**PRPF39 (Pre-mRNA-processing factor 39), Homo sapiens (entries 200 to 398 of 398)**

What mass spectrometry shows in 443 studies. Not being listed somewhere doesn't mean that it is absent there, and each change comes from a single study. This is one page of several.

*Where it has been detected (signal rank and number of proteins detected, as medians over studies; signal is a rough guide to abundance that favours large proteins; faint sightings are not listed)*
* 143B cells	rank 3200 of 4500 (1 study)
* SD-1 cells	rank 3500 of 5700 (1 study)
* A375 cells	rank 4200 of 8000 (5 studies, 3800 to 5500)
* THP-1 macrophages	rank 3500 of 5600 (3 studies, 3300 to 3600)
* Huh7 cells (Homo sapiens with SARS coronavirus)	rank 3800 of 6500 (1 study)
* bone marrow mesenchymal stem cells	rank 4000 of 7100 (1 study)
* Calu-3 cells (Homo sapiens with Severe acute respiratory syndrome coronavirus 2)	rank 4100 of 7400 (2 studies)
* KM12C cells	rank 3900 of 6800 (1 study)
* H460 cells	rank 3800 of 6500 (1 study)
* SK-N-BE(2) cells	rank 3900 of 6800 (2 studies, 3800 to 4000)
* mesangial cells	rank 3900 of 6800 (1 study)
* OCI-AML2 cells	rank 3700 of 6100 (1 study)
* AML cells	rank 3700 of 6000 (3 studies, 2600 to 4100)
* iPSC-derived dopaminergic neurons	rank 4500 of 8800 (1 study)
* brain	rank 3400 of 5100 (1 study)
* NT2-D1 cells	rank 3400 of 5000 (1 study)
* UM-UC-3 cells	rank 3400 of 5200 (1 study)
* PLB-985 cells	rank 3700 of 5900 (1 study)
* dentate gyrus	rank 3400 of 4900 (1 study)
* Huh7 cells	rank 4300 of 8200 (5 studies, 3900 to 4900)
* breast tumor	rank 3700 of 5800 (2 studies, 2800 to 4600)
* OCI-AML5 cells	rank 3700 of 5900 (1 study)
* Calu-3 cells	rank 4100 of 7400 (1 study)
* lung	rank 4800 of 9800 (2 studies, 4500 to 5100)
* Huh7 cells (Homo sapiens with MERS coronavirus)	rank 4000 of 6900 (1 study)
* MDA-MB-231 cells	rank 4200 of 7700 (7 studies, 2900 to 5500)
* cultured cancer cells	rank 4400 of 8300 (1 study)
* brain organoids (Homo sapiens with Oropouche virus)	rank 3500 of 5200 (1 study)
* esophagus	rank 3800 of 6000 (1 study)
* Ishikawa cells	rank 4000 of 6800 (1 study)
* DKFZ-BT40 cells	rank 3700 of 5600 (1 study)
* lung adenocarcinoma cells	rank 4100 of 7100 (2 studies, 3200 to 5000)
* A549 cells	rank 4200 of 7500 (13 studies, middle half 3900 to 4500)
* HEK293 Flp-In cells	rank 4500 of 8400 (1 study)
* pancreatic islets	rank 4100 of 6900 (1 study)
* cultured breast cell line	rank 4100 of 6900 (1 study)
* IMR-90 cells	rank 4300 of 7500 (1 study)
* MV4-11 cells	rank 4200 of 7400 (3 studies, 3300 to 4900)
* telencephalic organoids	rank 3800 of 5900 (1 study)
* NCI-H2030 cells	rank 4400 of 7900 (1 study)
* fibroblasts (Homo sapiens with Murine respirovirus)	rank 4200 of 7300 (1 study)
* iPSC-derived endothelial cells	rank 4100 of 6700 (1 study)
* fibroblasts	rank 4300 of 7300 (1 study)
* Caco-2 cells (Homo sapiens with Severe acute respiratory syndrome coronavirus 2)	rank 4300 of 7400 (1 study)
* pancreas	rank 3900 of 6200 (1 study)
* Hep3B2.1-7 cells	rank 4100 of 6600 (1 study)
* vertebra	rank 3800 of 5700 (1 study)
* HFFF-TERT fibroblasts (Homo sapiens with Human betaherpesvirus 5)	rank 4200 of 7000 (2 studies, 3900 to 4500)
* NCI-H1975 cells	rank 4500 of 7900 (1 study)
* iPSC-derived microglia	rank 4100 of 6700 (2 studies, 3600 to 4600)
* PC-3 cells	rank 4400 of 7600 (3 studies, 4300 to 4600)
* HepG2 cells	rank 4600 of 8200 (8 studies, middle half 3200 to 5100)
* WM239A cells	rank 4300 of 7200 (1 study)
* Ewing sarcoma cells	rank 4300 of 7300 (1 study)
* HMy2.C1R cells	rank 4500 of 7700 (1 study)
* gastric cancer cell lines	rank 4400 of 7500 (1 study)
* melanoma	rank 4400 of 7400 (2 studies, 3700 to 5000)
* LNCaP cells	rank 4100 of 6400 (4 studies, 2500 to 4300)
* osteoblasts	rank 4300 of 7100 (1 study)
* intestinal organoid monolayers (Homo sapiens with microbial community)	rank 4100 of 6300 (1 study)
* Caco-2 cells	rank 4300 of 7100 (2 studies, 4200 to 4400)
* mesenchymal stem cells	rank 4300 of 6900 (2 studies, 3700 to 4800)
* OECM-1 cells	rank 4200 of 6700 (1 study)
* U-87 MG cells	rank 4600 of 7900 (2 studies, 3900 to 5300)
* pancreatic tumor	rank 4700 of 8200 (2 studies, 4400 to 5000)
* glioblastoma cells	rank 4400 of 7200 (3 studies, 2400 to 6100)
* HUVEC	rank 4800 of 8500 (3 studies, 4300 to 5000)
* exocrine pancreas	rank 4300 of 6700 (1 study)
* synovial membrane	rank 4400 of 7000 (1 study)
* U2OS cells	rank 4500 of 7500 (8 studies, middle half 3000 to 5000)
* A431 cells	rank 4700 of 8000 (2 studies, 4400 to 5000)
* colorectal tumor	rank 4700 of 8000 (2 studies, 3700 to 5700)
* DU145 cells	rank 4100 of 6000 (1 study)
* umbilical vein endothelial cells	rank 4300 of 6500 (1 study)
* HFFF2 cells (Homo sapiens with Human betaherpesvirus 5)	rank 4400 of 6800 (1 study)
* HFFF2 cells	rank 4400 of 6700 (1 study)
* kidney tubulointerstitium	rank 4400 of 6800 (1 study)
* HMC3 cells	rank 4800 of 8200 (1 study)
* colon organoids	rank 4600 of 7500 (1 study)
* SW1990 cells	rank 4500 of 7000 (1 study)
* TIG-3 cells	rank 4400 of 6700 (1 study)
* MelJuSo cells	rank 4400 of 6700 (1 study)
* placenta barrier model	rank 4600 of 7000 (1 study)
* SK-MEL-2 cells	rank 4400 of 6600 (1 study)
* LPS141 cells	rank 4400 of 6600 (1 study)
* ovarian clear cell carcinoma cells	rank 4300 of 6100 (1 study)
* EBC-1 cells	rank 4600 of 7100 (1 study)
* HFFF-TERT fibroblasts	rank 4500 of 6900 (2 studies, 3900 to 5200)
* HT-29 cells	rank 5000 of 8300 (4 studies, 3900 to 5700)
* SK-MEL-147 cells	rank 4900 of 8000 (1 study)
* foreskin fibroblasts	rank 4700 of 7200 (1 study)
* retinal pigment epithelium	rank 4600 of 7100 (1 study)
* SEM cells	rank 5000 of 8100 (1 study)
* D283 Med cells	rank 5400 of 9600 (1 study)
* HFFF-TERT fibroblasts (Homo sapiens with Vaccinia virus)	rank 4600 of 6900 (2 studies, 4000 to 5200)
* T-REx-293 cells	rank 4700 of 7100 (2 studies, 3500 to 5800)
* KM12SM cells	rank 4600 of 6700 (1 study)
* pericytes	rank 4500 of 6500 (1 study)
* pericytes (Homo sapiens with Human immunodeficiency virus 1 with Severe acute respiratory syndrome coronavirus 2)	rank 4500 of 6500 (1 study)
* pericytes (Homo sapiens with Severe acute respiratory syndrome coronavirus 2)	rank 4500 of 6500 (1 study)
* fibroblasts (Homo sapiens with Human betaherpesvirus 5)	rank 4700 of 6900 (1 study)
* HaCaT cells (Homo sapiens with Human alphaherpesvirus 1)	rank 4600 of 6600 (1 study)
* K029A cells	rank 4600 of 6600 (1 study)
* MCF10A cells	rank 5000 of 7400 (3 studies, 4200 to 5100)
* microglia	rank 4900 of 7200 (1 study)
* brain endothelial cells	rank 5300 of 8500 (1 study)
* PSN1 cells	rank 5500 of 8900 (1 study)
* 293T cells	rank 5200 of 7600 (1 study)
* blood outgrowth endothelial cells	rank 5500 of 8300 (1 study)
* liver endothelial cells	rank 5500 of 8400 (1 study)
* kidney endothelial cells	rank 5600 of 8500 (1 study)
* 293T cells (Homo sapiens with Severe acute respiratory syndrome coronavirus 2)	rank 5200 of 7600 (1 study)
* endothelial colony forming cells	rank 5500 of 8300 (1 study)
* lung endothelial cells	rank 5600 of 8500 (1 study)
* cardiac endothelial cells	rank 5600 of 8400 (1 study)
* aortic endothelial cells	rank 5700 of 8600 (1 study)
* iPSC-derived macrophages	rank 6300 of 9100 (1 study)
* head and neck squamous cell carcinoma tumor	rank 6400 of 9200 (1 study)

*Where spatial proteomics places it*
* cytosol (UniProt gives nucleus)	U2OS cells, HEK293 cells, SGBS preadipocytes
* nucleus	NCI-H1568 cells, NCI-H1975 cells, NCI-H2009 cells, NCI-H727 cells
* nucleosol	HCC827 cells, MCF7 cells, NCI-H322 cells

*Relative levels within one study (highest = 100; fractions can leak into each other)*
* RKO cells 100, induced pluripotent stem cells 68, HT-29 cells 58
* SNU-387 cells 100, SNU-182 cells 88, Hep3B cells 66, HuH-1 cells 64, down to HLF cells 24
* MCF7 cells 100, Jurkat cells 90, BLM cells 77, K562 cells 68, down to SK-MEL-147 cells 42
* MIA PaCa-2 cells 100, PANC-1 cells 43, SW1990 cells 40, AsPC-1 cells 33, down to Panc 10.05 cells 10
* HEK293 cells 100, RKO cells 96, Jurkat cells 88, K562 cells 81, down to A549 cells 13
* SNU-387 cells 100, SNU-182 cells 87, Hep3B cells 66, HuH-1 cells 64, down to HLF cells 23
* fractions of neural stem cells: cytosol 100, whole 81, nucleus 25
* fractions of HEK293T cells: whole 100, microsomes 65, REEP5-positive ER membrane vesicles 56

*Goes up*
* ITM2B knockdown vs control, in migrasomes purified from human 786-O renal carcinoma cells: 1.5× (n=3)
* thalidomide-degrader-resistant vs parental, in human A1847 ovarian cancer cells: 1.6× (n=4)
* prototypic OROV BeAn infection vs mock, in brain organoids derived from human induced pluripotent stem cells: 1.7× (n=3)
* novel reassortant OROV infection vs mock, in brain organoids derived from human induced pluripotent stem cells: 2× (n=3)
* CB039 (24 h) vs DMSO, in human HCT-116 colon cancer cells: 2.9× (n=4)
* CB093 (24 h) vs DMSO, in human HCT-116 colon cancer cells: 2× (n=4)
* indisulam (24 h) vs DMSO, in human HCT116 cells: 3.1× (n=6)
* hypoxia (1% O2, 1 week) vs normoxia (21% O2), in human HEK293 wild-type cells: 1.5× (n=3)
* MG132 vs DMSO in cysteine-free medium, in human HEK293T cells: 1.6× (n=4)
* DMAG-17 (3 days) vs untreated, in proliferative early-passage human IMR90 lung fibroblasts: 1.9× (n=3)
* day 4 vs day 0 of neuronal differentiation, in H9 human embryonic stem cells differentiating into induced neurons by NGN2 induction: 1.6× (n=2)
* day 6 vs day 0 of neuronal differentiation, in H9 human embryonic stem cells differentiating into induced neurons by NGN2 induction: 1.7× (n=2)
* day 8 vs day 0 of neuronal differentiation, in H9 human embryonic stem cells differentiating into induced neurons by NGN2 induction: 1.6× (n=2)
* day 10 vs day 0 of neuronal differentiation, in H9 human embryonic stem cells differentiating into induced neurons by NGN2 induction: 1.5× (n=2)
* day 12 vs day 0 of neuronal differentiation, in H9 human embryonic stem cells differentiating into induced neurons by NGN2 induction: 1.5× (n=2)
* day 7 of neuronal induction vs undifferentiated iPSCs, in human iPSC-derived cells carrying doxycycline-inducible NGN2, cultured feeder-free: 1.6× (n=3)
* day 14 of neuronal induction vs undifferentiated iPSCs, in human iPSC-derived cells carrying doxycycline-inducible NGN2, cultured feeder-free: 1.8× (n=3)
* iPSC 201B7 vs parental dermal fibroblasts, in human induced pluripotent stem cells 201B7 vs human dermal fibroblasts HDF1388 in culture: 3.6× (n=3)
* H1N1 (MOI 5, 5 days) vs mock infection, in human iPSC-derived (KOLF2.1J) neurons differentiated for 21 days: 1.6× (n=3)
* differentiation day 2 (48 h) vs proliferating myoblasts (day -1), in immortalized human KM155C25 skeletal muscle satellite cells: 1.3× (n=3)
* 5 uM brequinar (7 days) vs DMSO, in human PaTu-8902 pancreatic cancer cells: 2.1× (n=3)
* JNJ-64619178 plus indisulam (96 h) vs DMSO, in human PSN1 pancreatic cancer cells: 4.3× (n=8)
* day 18 vs day 0 of neuronal induction, 3D culture, in human ReNcell neural stem cells differentiated into neurons: 1.3× (n=2)
* Pladienolide B (1.5 nM, 48 h) vs untreated, in human SW620 colorectal adenocarcinoma cells: 1.4× (n=3)
* Semliki Forest virus infection vs mock, in human THP-1 cells: 1.7× (n=4)
* MVA infection with cytosine arabinoside (12 h) vs mock-infected (12 h), in PMA-differentiated human THP-1 macrophages: 1.3× (n=2)
* temozolomide for 6 days vs untreated, in human U251 glioblastoma cells under continuous temozolomide treatment: 1.6× (n=5)

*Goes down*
* 3D culture vs 2D adherent culture, control shGFP cells, in human A673 Ewing sarcoma cells: 1.3× (n=3)
* EBV infection (2 days) vs uninfected, in primary B cells isolated from human peripheral blood and cultured: 1.4× (n=3)
* EBV infection (4 days) vs uninfected, in primary B cells isolated from human peripheral blood and cultured: 2.1× (n=3)
* EBV infection (7 days) vs uninfected, in primary B cells isolated from human peripheral blood and cultured: 2× (n=3)
* EBV infection (14 days) vs uninfected, in primary B cells isolated from human peripheral blood and cultured: 2.1× (n=3)
* EBV infection (28 days) vs uninfected, in primary B cells isolated from human peripheral blood and cultured: 1.9× (n=3)
* cortical organoids (IDMA medium) vs undifferentiated iPSCs, in 10-week cortical organoids differentiated from human induced pluripotent stem cells vs human induced pluripotent stem cells (UCLiOO017-A-1 line): 1.5× (n=3)
* cortical organoids (BrainPhys medium) vs undifferentiated iPSCs, in 10-week cortical organoids differentiated from human induced pluripotent stem cells vs human induced pluripotent stem cells (UCLiOO017-A-1 line): 2.3× (n=3)
* PSTK knockout vs wild type, in human HT-1080 cells: 1.5× (n=5)
* PSTK knockout vs wild type, both treated with BSO, in human HT-1080 cells: 1.9× (n=5)
* induced hepatocytes vs iPSCs, both control, in induced hepatocytes differentiated from human iPSCs in culture vs human induced pluripotent stem cells: 3.9× (n=5)
* ATG12 knockout vs wild type, in day-12 induced neurons derived from human H9 embryonic stem cells: 1.5× (n=3)
* day 60 vs day 5 of maturation, cTnC D65A mutant, in human iPSC-derived cardiomyocytes: 6.1× (n=3)
* day 21 of neuronal differentiation vs undifferentiated iPSCs, in human KOLF2.1J iPSCs differentiated into neurons in culture: 1.7× (n=5)
* day 28 of neuronal differentiation vs undifferentiated iPSCs, in human KOLF2.1J iPSCs differentiated into neurons in culture: 2.2× (n=5)
* day 5 vs day 0 of doxycycline-induced NGN3 differentiation, in human NGN3-inducible iPSC-derived neurons (NGN3m line) differentiated in culture: quantified only in Day 0 (n=3)
* day 5 vs day 3 of doxycycline-induced NGN3 differentiation, in human NGN3-inducible iPSC-derived neurons (NGN3m line) differentiated in culture: quantified only in Day 3 (n=3)
* day 4 of differentiation vs day 0 iPSCs, in human Ff-I01 iPSCs differentiated into hepatocyte-like cells in 2D culture: 1.5× (n=2)
* day 7 of differentiation vs day 0 iPSCs, in human Ff-I01 iPSCs differentiated into hepatocyte-like cells in 2D culture: 1.8× (n=3)
* day 9 of differentiation vs day 0 iPSCs, in human Ff-I01 iPSCs differentiated into hepatocyte-like cells in 2D culture: 1.4× (n=3)
* day 11 of differentiation vs day 0 iPSCs, in human Ff-I01 iPSCs differentiated into hepatocyte-like cells in 2D culture: 1.6× (n=3); this study has 3 more such comparisons
* heat shock (0 h recovery) vs mock shock, in NP-40-soluble proteins of human K562 cells: 1.6× (n=3)
* heat shock (1 h recovery) vs mock shock, in NP-40-soluble proteins of human K562 cells: 1.5× (n=3)
* heat shock (2 h recovery) vs mock shock, in NP-40-soluble proteins of human K562 cells: 1.6× (n=3)
* palbociclib (7 days) vs DMSO, in serum-containing medium, in human MDA-MB-231 breast cancer cells: 1.3× (n=2)
* palbociclib (7 days) vs DMSO, serum-free medium for the last 24 h, in human MDA-MB-231 breast cancer cells: 1.4× (n=3)
* day 59 duct-like organoids vs day 13 pancreatic progenitors, in pancreatic cells differentiated in vitro from human embryonic stem cell line HUES8: 1.3× (n=3)
* PC3 prostate cancer cells vs benign RWPE-1 cells, both in MEM, in human PC3 prostate cancer cells vs human RWPE-1 benign prostate epithelial cells: 1.6× (n=3)
* retinoic acid in 10% FBS for 6 days vs undifferentiated, in human SH-SY5Y neuroblastoma cells: 1.6× (n=3)
* differentiation for 10 days vs undifferentiated, wild type, in human SH-SY5Y neuroblastoma cells: 1.5× (n=3)
* MPP8 knockout vs non-targeting control, in human SK-N-BE2 neuroblastoma cells expressing Cas9: 1.7× (n=3)
* EZH2 inhibitor vs DMSO, in human SU-DHL-6 diffuse large B cell lymphoma cells: 2× (n=4)

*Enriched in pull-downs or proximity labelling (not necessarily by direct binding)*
* EZH2 pull-down vs IgG control, in anti-EZH2 pull-downs from human DIPG007 diffuse midline glioma cells vs anti-IgG control pull-downs from human DIPG007 diffuse midline glioma cells: quantified only in EZH2 IP (n=3)
* TwinStrep-AMPK alpha1 pull-down vs vector control pull-down, in Strep affinity pull-downs from human HEK293T cells: 6.5× (n=3)
* HA-NS1 (F103/M106, G184) pull-down vs untransfected control, in anti-HA pull-downs from human HEK293T cells: 61× (n=4)
* APEX2-lamin A fusion vs free APEX2, in streptavidin pull-downs of biotinylated proteins from live human HEK293T cells expressing APEX2 constructs: 2.5× (n=4)
* RPA70 pull-down vs IgG control, in anti-RPA70 immunoprecipitates from FACS-sorted G1-phase human U-2 OS FUCCI cells vs anti-IgG control immunoprecipitates from FACS-sorted G1-phase human U-2 OS FUCCI cells: 3× (n=4)

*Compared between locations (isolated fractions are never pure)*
* nuclear fraction vs cytoplasmic fraction, in Homo sapiens HEK293F cells: 4.6× higher (n=4)
* microsomes vs cell lysate, in human HEK293T cells expressing cleavable epitope-tagged REEP5: 1.5× lower (n=3)
* microsomes vs cell lysate, in human HEK293T cells expressing cleavable epitope-tagged SEC61b: 1.5× lower (n=3)
* nucleus vs whole cell input, in human neural stem cells: 3× lower (n=4)
* nucleus vs cytosol, in human neural stem cells: 3.9× lower (n=4)
* RKO cells vs iPSCs, in Homo sapiens: 1.5× higher (n=3)